**ROHU_036796 (Segment polarity dishevelled-like protein) in Labeo rohita [A0A498MKU0]**

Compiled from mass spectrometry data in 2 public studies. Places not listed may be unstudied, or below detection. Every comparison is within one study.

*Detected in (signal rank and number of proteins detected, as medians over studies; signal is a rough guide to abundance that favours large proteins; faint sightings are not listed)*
- kidney (Labeo rohita with Edwardsiella tarda) — no. 150 of 660 (1 study)
- kidney — no. 170 of 820 (1 study)
- intestine — no. 800 of 2000 (1 study)